## Mus musculus Pterin-4-alpha-carbinolamine dehydratase 2 (Pcbd2)

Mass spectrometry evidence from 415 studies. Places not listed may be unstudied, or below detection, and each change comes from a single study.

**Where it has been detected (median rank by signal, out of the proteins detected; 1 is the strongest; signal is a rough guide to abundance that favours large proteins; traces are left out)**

* mini-oocytes | #610 of 6000 (1 study)
* splenic red pulp macrophages | #770 of 6400 (1 study)
* peritoneal macrophages | #810 of 6800 (1 study)
* type II pneumocytes | #460 of 1600 (1 study)
* pancreatic epithelial cells | #940 of 5400 (1 study)
* intestinal crypts | #920 of 4100 (1 study)
* kidney tubules | #1100 of 6100 (2 studies, 980 to 1300)
* pancreas | #1300 of 7400 (2 studies, 760 to 1900)
* adipose tissue | #1400 of 6500 (1 study)
* oocytes | #860 of 2600 (6 studies, 160 to 2200)
* Hoxb8-derived macrophages | #1300 of 5100 (2 studies, 1200 to 1400)
* brown adipose tissue | #1200 of 4700 (7 studies, 430 to 2100)
* primary hepatocytes | #1300 of 4900 (2 studies, 1100 to 1500)
* left ventricle | #1300 of 4900 (4 studies, 1100 to 1800)
* cardiomyocytes | #1500 of 5800 (2 studies, 1400 to 1500)
* right ventricle | #1400 of 4900 (3 studies, 1300 to 1900)
* midbrain | #1400 of 5100 (1 study)
* immortalized macrophages | #1400 of 4900 (1 study)
* liver-recruited macrophages | #1400 of 4600 (1 study)
* marginal zone B cells | #1400 of 4900 (1 study)
* splenic marginal zone B cells | #1400 of 4900 (1 study)
* BV-2 cells | #1700 of 7100 (2 studies, 1500 to 2000)
* heart | #1300 of 4100 (25 studies, middle half 1200 to 1700)
* hepatocytes | #1300 of 3900 (5 studies, 450 to 2800)
* liver | #1500 of 5100 (74 studies, middle half 1200 to 2000)
* macrophages | #1600 of 5500 (2 studies, 1400 to 1800)
* reprogrammed hepatocytes | #1300 of 3800 (1 study)
* sublingual gland | #1400 of 3900 (1 study)
* femur | #1800 of 6200 (1 study)
* pelvis | #1800 of 6100 (1 study)
* pancreatic beta cells | #1200 of 2700 (2 studies, 490 to 1900)
* forearm bone | #1800 of 6400 (1 study)
* fibroblasts | #2000 of 7900 (1 study)
* kidney | #1700 of 5200 (23 studies, middle half 980 to 2000)
* stomach | #2100 of 7700 (3 studies, 2000 to 2200)
* bone marrow-derived macrophages | #1900 of 6300 (6 studies, 1500 to 3800)
* late 2-cell embryo | #1700 of 5200 (2 studies, 1600 to 1800)
* intestinal epithelial cells | #2100 of 7300 (1 study)
* gonadal white adipocytes | #2100 of 7600 (1 study)
* intestine | #1900 of 6000 (4 studies, 950 to 2900)
* hepatoma cells | #2400 of 8600 (1 study)
* hypothalamus | #2000 of 6300 (5 studies, 1600 to 2600)
* B cells | #1800 of 4700 (2 studies, 870 to 2600)
* KPK cells | #1500 of 3700 (1 study)
* ovary | #2200 of 6900 (2 studies, 1800 to 2500)
* MII oocytes | #1900 of 5200 (3 studies, 1600 to 1900)
* leukemia stem cells | #2000 of 6100 (2 studies, 1500 to 2600)
* reticulocytes | #1400 of 2700 (1 study)
* epididymal white adipose tissue | #2100 of 6200 (3 studies, 1500 to 2200)
* forebrain | #2300 of 7600 (1 study)
* hematopoietic progenitor cells | #2200 of 6600 (1 study)
* KP-1 cells | #1600 of 3600 (1 study)
* jejunum | #2000 of 5400 (3 studies, 1200 to 2700)
* gonadal adipose tissue | #2200 of 6400 (1 study)
* liver sinusoidal endothelial cells | #2200 of 6500 (1 study)
* T cells | #2200 of 6100 (3 studies, 1800 to 4700)
* spleen | #2300 of 7000 (10 studies, middle half 2000 to 2900)
* thymus | #2500 of 7800 (3 studies, 2200 to 3000)
* full-grown oocytes | #1700 of 3800 (2 studies, 1100 to 2300)
* mast cells | #2300 of 6600 (1 study)
* hippocampus | #2300 of 6500 (15 studies, middle half 1900 to 3000)
* brain endothelial cells | #2100 of 5500 (3 studies, 2000 to 2600)
* late 1-cell embryo | #2100 of 5200 (2 studies, 1900 to 2200)
* heart infarct border zone | #1500 of 2900 (1 study)
* cerebellum | #2200 of 6000 (5 studies, 1600 to 4000)
* circle of Willis | #1800 of 4000 (1 study)
* small intestine | #2400 of 6900 (1 study)
* colon | #2500 of 7500 (5 studies, 1000 to 2900)
* morula | #1900 of 4300 (2 studies, 990 to 2800)
* sciatic nerve | #2400 of 6700 (4 studies, 2000 to 3300)
* lung | #2200 of 5800 (15 studies, middle half 1500 to 2600)
* pancreatic islets | #2300 of 5900 (5 studies, 830 to 4700)
* colon epithelial cells | #2200 of 5800 (4 studies, 1200 to 4300)
* aorta | #2000 of 4600 (2 studies, 1500 to 2500)
* subcutaneous white adipose tissue | #2300 of 6100 (3 studies, 2000 to 2400)
* 2-cell embryo | #1400 of 2200 (1 study)
* 8-cell embryo | #1900 of 3900 (2 studies, 1600 to 2200)
* submandibular gland | #1900 of 3900 (1 study)
* cortex | #2500 of 6700 (1 study)
* skeletal muscle | #2300 of 5600 (4 studies, 1500 to 3200)
* calvaria | #2100 of 4600 (1 study)
* blastocyst | #2300 of 5200 (2 studies, 1700 to 2800)
* natural killer cells | #2200 of 4600 (2 studies, 1300 to 3100)
* BMA3.1A7 cells | #2400 of 5500 (1 study)
* CD4+ T cells | #2700 of 7100 (7 studies, 2000 to 3100)
* visceral adipose tissue | #2600 of 6300 (2 studies, 1800 to 3500)
* immortalized bone marrow-derived macrophages | #2400 of 5100 (3 studies, 1400 to 3000)
* spleen T cells | #1900 of 3300 (1 study)
* C2C12 myotubes | #2500 of 5400 (2 studies, 2400 to 2600)
* frontal cortex | #2500 of 5400 (2 studies, 2300 to 2700)
* lens | #1900 of 3100 (2 studies, 1800 to 1900)
* large intestine | #2900 of 7300 (1 study)
* bone marrow inflammatory monocytes | #2800 of 6700 (1 study)
* sperm | #2300 of 4600 (2 studies, 1700 to 2900)
* blood basophils | #2100 of 3700 (1 study)
* striatum | #2800 of 6500 (5 studies, 1800 to 5300)
* testis | #3200 of 8400 (3 studies, 1700 to 5700)
* cortical GFP-negative cells | #2400 of 4700 (1 study)
* right atrium | #2600 of 5500 (2 studies, 2500 to 2700)
* astrocytes | #2900 of 6800 (2 studies, 1900 to 3900)
* GT1-7 cells | #2100 of 3700 (1 study)
* oocytes and preimplantation embryos | #1800 of 2600 (1 study)
* left atrium | #2600 of 5300 (2 studies, 2400 to 2700)
* activated B cells | #3100 of 7800 (2 studies, 3000 to 3200)
* pancreatic cancer cells | #3000 of 7100 (1 study)
* cultured microglia | #3000 of 7000 (1 study)
* glomerulus | #2500 of 5100 (4 studies, 2000 to 4100)
* pancreatic cancer organoids | #2500 of 5100 (1 study)
* intestinal organoids | #2600 of 5300 (2 studies)
* neural retina | #2700 of 5300 (1 study)
* neuroblastoma tumor | #3300 of 8200 (2 studies, 2600 to 4100)
* muscle | #2200 of 3500 (1 study)
* peritoneal exudate cells | #2600 of 4700 (1 study)
* cerebral cortex | #3100 of 7000 (5 studies, 2300 to 4800)
* primary myoblasts | #2900 of 6000 (1 study)
* spinal cord stem cell cultures | #3300 of 7700 (1 study)
* Ba/F3 cells | #2900 of 5700 (1 study)
* microglia | #2900 of 6000 (9 studies, middle half 2200 to 3300)
* RAW264.7 cells | #2800 of 5300 (3 studies, 2200 to 3000)
* glomeruli | #3800 of 9700 (1 study)
* heart left ventricle | #2600 of 4700 (2 studies, 1700 to 3500)
* small cell lung cancer cells | #2900 of 5700 (1 study)
* peritoneal mast cells | #2600 of 4700 (1 study)
* subcutaneous adipose tissue | #3000 of 6200 (2 studies, 2200 to 3900)
* B16-F10 cells | #3300 of 7400 (1 study)
* spermatogonia | #2600 of 4600 (1 study)
* bEnd.3 cells | #2800 of 5300 (2 studies, 2300 to 3400)
* small intestine epithelium | #2500 of 4200 (2 studies, 2000 to 3100)
* MutuDC cells | #3200 of 6400 (1 study)
* preosteoclasts | #2900 of 5600 (1 study)
* bone marrow | #3500 of 7600 (2 studies)
* cardiac outflow tract | #3100 of 6200 (1 study)
* alveolar type 2 cells | #2400 of 3700 (1 study)
* Hepa 1-6 cells | #3500 of 7800 (1 study)
* osteoclasts | #2400 of 3500 (1 study)
* Y1 cells | #2400 of 3400 (1 study)
* soleus muscle | #2500 of 3900 (4 studies, 1500 to 3300)
* Neuro-2a cells | #3500 of 7200 (2 studies, 3200 to 3700)
* mIMCD-3 cells | #3000 of 5100 (2 studies, 2400 to 3600)
* thalamus | #3900 of 8800 (1 study)
* IMG microglial cells | #3700 of 7700 (2 studies, 3600 to 3800)
* CD8+ T cells | #3500 of 6700 (9 studies, middle half 3000 to 3800)
* dorsal root ganglion | #4000 of 8800 (2 studies, 3600 to 4300)
* spleen B cells | #3300 of 5900 (2 studies, 2700 to 3800)
* colon epithelium (Mus musculus with Citrobacter rodentium) | #3400 of 6300 (1 study)
* lymph node T cells | #3600 of 7000 (1 study)
* cancer-associated fibroblasts | #3200 of 5500 (1 study)
* calvarial osteoblasts | #3000 of 4800 (1 study)
* brain | #3400 of 6000 (19 studies, middle half 2500 to 3700)
* cortical neurons | #3700 of 6900 (3 studies, 3600 to 4300)
* embryonic stem cells | #3500 of 6100 (5 studies, 2500 to 5000)
* NIH-3T3 cells | #3700 of 6800 (2 studies, 3600 to 3800)
* AML cells | #3400 of 5600 (1 study)
* embryonic fibroblasts | #3700 of 6700 (13 studies, middle half 2500 to 4300)
* N9 microglia | #3600 of 6300 (1 study)
* diaphragm | #3600 of 6100 (1 study)
* NSC-34 cells | #3600 of 6300 (1 study)
* spinal cord macrophages | #4200 of 8400 (1 study)
* lung tumor | #3400 of 5500 (1 study)
* kidney glomerulus | #4300 of 8800 (1 study)
* J774A.1 cells | #3500 of 5900 (1 study)
* cortical astrocytes | #3800 of 6500 (1 study)
* nucleus accumbens | #3500 of 5400 (1 study)
* Th17 cells | #3700 of 6000 (1 study)
* posterior presomitic mesoderm | #4300 of 7800 (1 study)
* skin fibroblasts | #3500 of 5400 (1 study)
* γδT17 cells | #3800 of 6100 (1 study)
* prefrontal cortex | #3600 of 5600 (2 studies, 3000 to 4300)
* somites | #4400 of 7800 (1 study)
* anterior presomitic mesoderm | #4500 of 7800 (1 study)
* podocytes | #4400 of 7400 (1 study)
* CGR8 cells | #3900 of 6000 (1 study)
* lung fibroblasts | #4300 of 7100 (1 study)
* cytotoxic T cells | #4200 of 6800 (3 studies, 4100 to 4400)
* ML-1 cells | #4400 of 7100 (1 study)
* blood progenitor cells | #4700 of 8300 (1 study)
* MIN6 cells | #4700 of 8300 (1 study)
* thoracic aorta | #4800 of 7900 (1 study)
* pluripotent stem cells | #4500 of 7000 (1 study)

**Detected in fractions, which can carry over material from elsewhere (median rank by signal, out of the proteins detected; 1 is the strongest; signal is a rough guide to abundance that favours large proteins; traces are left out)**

* heart, mitochondria | #390 of 2100 (2 studies, 340 to 440)
* kidney, mitochondria | #380 of 1600 (1 study)
* liver, mitochondria | #530 of 2000 (2 studies, 490 to 570)
* brown adipocytes, mitochondria | #730 of 3200 (1 study)
* brown adipose tissue, mitochondria | #870 of 4300 (1 study)
* liver, cytoplasm | #1200 of 6600 (1 study)
* kidney, nuclear extract | #1200 of 7200 (1 study)
* bone marrow, membranes | #1400 of 8500 (1 study)
* liver, nuclear extract | #1600 of 6500 (1 study)
* small intestinal epithelial cells, membranes | #1600 of 6400 (1 study)
* brain microvessels, microvascular fragments | #2700 of 9100 (1 study)

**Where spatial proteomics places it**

* mitochondrion | liver

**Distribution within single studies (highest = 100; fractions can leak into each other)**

* liver mitochondria 100, kidney mitochondria 28, brown adipose tissue mitochondria 24, heart mitochondria 15
* kidney 100, lung 42, spleen 19, thymus 7
* liver 100, kidney 95, brain 32
* heart 100, kidney 57, stomach 37, gonadal adipose tissue 36, down to spleen 16
* sciatic nerve 100, dorsal spinal cord 88, dorsal root ganglion 57, paw skin 15
* fractions of 4T1 cells: motile vesicles 100, blebbisomes 59, 2800 g pellet 35, large extracellular vesicles 9, down to small extracellular vesicles 3

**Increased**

* secreted proteins in concentrated culture supernatant of mouse 9091 pancreatic cancer cells; trametinib plus nintedanib (3 days) vs untreated: 2.5× (n=3)
* secreted proteins in concentrated culture supernatant of mouse 9091 pancreatic cancer cells; trametinib plus nintedanib (7 days) vs untreated: 3.3× (n=3)
* brain of C57BL/6J mice; 4 weeks vs 1 week of age: 2× (n=9)
* mouse embryonic fibroblasts and early iPSC colonies during reprogramming with Yamanaka factors; CYLD-deficient vs wild-type, day 3 of reprogramming: 1.6× (n=3)
* mouse EPP2 pancreatic cancer cells with doxycycline-induced Cas9; Elp3 knockout vs control, both DMSO: 1.7× (n=5)
* mouse EPP2 pancreatic cancer cells with doxycycline-induced Cas9; Ctu1 knockout vs control, both with 50 nM rapamycin: 1.9× (n=5)
* mouse EPP2 pancreatic cancer cells with doxycycline-induced Cas9; Elp3 knockout vs control, both with 50 nM rapamycin: 1.6× (n=5)
* mouse EPP2 pancreatic cancer cells with doxycycline-induced Cas9; 50 nM rapamycin (40 h) vs DMSO in Ctu1 knockout cells: 2× (n=5)
* mouse EPP2 pancreatic cancer cells with doxycycline-induced Cas9; 50 nM rapamycin (40 h) vs DMSO in Elp3 knockout cells: 1.7× (n=5)
* ultrapure mitochondria isolated from hearts of 17-week-old mice; Ssbp1 knockout vs control: 1.7× (n=5)
* Percoll-purified mitochondria from hearts of mice; Tfam knockout vs control: 1.7× (n=2)
* mini-gut organoids grown from mouse Lgr5+ intestinal stem cells in Matrigel; differentiated enterocyte-like state (Wnt inhibition with IWP-2) vs crypt-like state (Wnt stimulation with CHIR99021): 3.1× (n=3)
* mini-gut organoids grown in Matrigel from mouse Lgr5+ intestinal stem cells; differentiated (Wnt inhibition, IWP-2) vs crypt-like (Wnt stimulation, CHIR99021): 3× (n=3)
* kidney of C57BL/6J mice; 4 weeks vs 1 week of age: 2.4× (n=10)
* Slc33a1 knockout KPK mouse lung cancer cells; Slc33a1 knockout with empty vector vs Slc33a1 cDNA add-back: 1.5× (n=3)
* whole lenses of postnatal day 30 C57BL/6J mice vs whole lenses of postnatal day 1 C57BL/6J mice; postnatal day 30 vs postnatal day 1, wild type: 1.5× (n=3)
* liver of mice; Coasy ASO vs control ASO, both on CDAHFD: 1.6× (n=6)
* oocyte-like cells (mini-oocytes) induced in culture from mouse embryonic stem cells vs fully grown oocytes collected from ovaries of mice; 4F mini-oocytes (day 21) vs in vivo fully grown oocytes: 2.2× (n=3)
* oocyte-like cells (mini-oocytes) induced in culture from mouse embryonic stem cells vs fully grown oocytes collected from ovaries of mice; 8F mini-oocytes (day 21) vs in vivo fully grown oocytes: 1.8× (n=3)
* primary hepatocytes isolated from liver of adult male C57BL/6NTac mice and 2D-cultured vs liver of adult male C57BL/6NTac mice; 24 h 2D culture of primary hepatocytes vs whole liver: 1.5× (n=8)
* YFP-high sorted Purkinje neurons of mice; Mfn2 knockout vs control, at 8 weeks: 2.1× (n=3)
* sciatic nerve of C57BL/6J mice; 14-week-old vs 4-week-old females: 1.5× (n=3)
* sorted male germ cells from mouse testis; zygotene vs leptotene spermatocytes: 1.7× (n=3)
* subcutaneous white adipose tissue of male C57BL/6J mice; cold (5 °C) vs thermoneutral (30 °C), 3 weeks: 1.9× (n=5)

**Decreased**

* primary B cells from mouse lymph nodes, activated in culture; LPS + IL-4 stimulation vs naive: 1.8× (n=3)
* CD19+ B cells sorted from lymph nodes of adult C57BL/6 mice; LPS and IL-4 (24 h) vs naive: 1.7× (n=3)
* B cells purified from lymph nodes of adult C57BL/6 mice; anti-CD40 + IL-4 (40 h) vs naive: 1.5× (n=3)
* B cells purified from lymph nodes of adult C57BL/6 mice; anti-IgM (40 h) vs naive: 1.7× (n=3)
* B cells purified from lymph nodes of adult C57BL/6 mice; anti-IgM + anti-CD40 (40 h) vs naive: 2× (n=3)
* B cells purified from lymph nodes of adult C57BL/6 mice; anti-IgM + anti-CD40 + IL-4 (40 h) vs naive: 2× (n=3)
* B cells purified from lymph nodes of adult C57BL/6 mice; anti-IgM + IL-4 (40 h) vs naive: 2.1× (n=3)
* interscapular brown adipose tissue of mice; high-fat diet vs normal chow diet: 1.4× (n=4)
* CD8+ T cells from wild-type mice; CD3/CD28 stimulation for 48 h vs not stimulated, Foxk1 knockout: 2× (n=4)
* EpCAM+ colonic epithelial cells sorted from distal colon of C57BL/6 mice; wild-type C. rodentium-attached cells (6 dpi) vs uninfected: 1.8× (n=3)
* EpCAM+ colonic epithelial cells sorted from distal colon of C57BL/6 mice; CRM12 C. rodentium-attached cells (6 dpi) vs uninfected: 1.6× (n=3)
* in vitro activated cytotoxic T lymphocytes from mouse, maintained in IL-2; Usp30 knockout vs wild type, IL-2 maintained: 1.6× (n=4)
* in vitro activated cytotoxic T lymphocytes from mouse, maintained in IL-2; Usp30 knockout vs wild type, both restimulated with anti-CD3 for 4.5 h: 1.7× (n=4)
* in vitro activated cytotoxic T lymphocytes from mouse, maintained in IL-2; Usp30 knockout vs wild type, both restimulated with anti-CD3 for 4.5 h plus cycloheximide: 1.7× (n=4)
* intestinal epithelial cells isolated from the colon of mice; wild-type Citrobacter rodentium infection vs uninfected: 1.6× (n=2)
* kidney of adult mice; unilateral ureteral obstruction vs sham operation: 5.9× (n=5)
* whole lenses of postnatal day 1 C57BL/6J mice; K6W-Ub transgenic vs wild type, at postnatal day 1: 1.3× (n=3)
* liver of C57BL/6N-background mice; Apc/Smad4 intestinal cancer cachexia vs wild-type littermates, females: 1.4× (n=2)
* liver of C57BL/6N-background mice; Apc/Smad4 intestinal cancer cachexia vs wild-type littermates, males: 1.4× (n=2)
* liver of 1-year-old mice; Fbxl4 knockout vs wild type: 1.4× (n=3)
* liver of male C57BL/6 mice; CCl4 vs olive oil control: 1.3× (n=3)
* quiescent primary lung fibroblasts from mice, grown to confluence in culture; 32 °C vs 37 °C, both in 350 mOsm/l medium: 1.3× (n=2)
* oocytes isolated from mouse ovaries; postnatal day 5 vs day 2: 2.4× (n=6)
* pancreatic islets of female mice; beta-cell Vps41 knockout vs floxed control: 1.5× (n=3)

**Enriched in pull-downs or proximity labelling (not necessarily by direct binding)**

* anti-BMAL1, anti-CLOCK and control IgG chromatin pull-downs from crosslinked nuclear extracts of lung of adult C57BL/6N mice; CLOCK pull-down vs control IgG: quantified only in Lung CLOCK (n=4)

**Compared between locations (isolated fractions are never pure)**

* extracellular vesicles from mouse 4T1 breast cancer cells; MoVes vs small EVs: 31× higher (n=3)
* extracellular vesicles from mouse 4T1 breast cancer cells; MoVes vs large EVs: 9.8× higher (n=3)
* Mus musculus; isolated brain endothelial cells vs full brain tissue: 1.8× higher (n=4)
* Mus musculus; GFP-positive interneurons vs GFP-negative cells, both sham: 2.3× higher (n=6)
* Mus musculus; dorsal spinal cord vs dorsal root ganglia: 1.6× higher (n=6)
* Mus musculus mitochondria; kidney vs liver: 2.8× lower (n=5)
* Mus musculus; kidney vs brain: 3× higher (n=2)
* Mus musculus nuclear extract; kidney vs liver, ZT7: 1.8× higher (n=3)
* heart tissue of mice; left atrium vs left ventricle: 1.8× lower (n=3)
* Mus musculus mitochondria; liver vs heart: 5.6× higher (n=5)
* Mus musculus; liver vs brain: 3.1× higher (n=2)
* Mus musculus; lung vs kidney: 2.6× lower (n=3)
* heart tissue of mice; right atrium vs right ventricle: 1.5× lower (n=3)
* soleus muscle of mice, dissected into parts; tendon vs central muscle: 3.2× lower (n=4)
* Mus musculus; thymus vs spleen: 3× lower (n=3)